**Glu-Leu**

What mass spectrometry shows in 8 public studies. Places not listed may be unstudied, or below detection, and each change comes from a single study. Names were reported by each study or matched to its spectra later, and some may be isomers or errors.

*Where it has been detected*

- jejunum lumen (Homo sapiens)	1 study
- feces (Homo sapiens)	1 study
- intestinal lumen (Homo sapiens)	1 study
- stool (Homo sapiens)	1 study
- blood serum (Homo sapiens)	1 study
- urine (Homo sapiens)	1 study
- A549 cells (Homo sapiens)	1 study
- cecal contents (Mus musculus)	1 study
- cecal contents (Mus musculus with Eggerthella lenta)	1 study
- large intestine contents (Mus musculus)	1 study
- large intestine contents (Mus musculus with Eggerthella lenta)	1 study
- small intestine contents (Mus musculus)	1 study
- small intestine contents (Mus musculus with Eggerthella lenta)	1 study
- cultured cells (Synechococcus elongatus)	1 study

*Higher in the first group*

- doxycycline (endogenous NRF2 knockdown, full-length NRF2 rescue) vs no doxycycline, in human A549 lung cancer cells with doxycycline-inducible NRF2 shRNA and shRNA-resistant full-length NRF2: 3.8× (n=4)
- age 2 months vs birth, in feces of infants and young children: 6.7× (n=40)
- age 6 months vs birth, in feces of infants and young children: 5.1× (n=40)
- age 24 months vs birth, in feces of infants and young children: 2.8× (n=40)

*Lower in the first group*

- A-485 vs DMSO, both with doxycycline, in human A549 lung cancer cells with doxycycline-inducible NRF2 shRNA and luciferase control: 1.6× (n=4)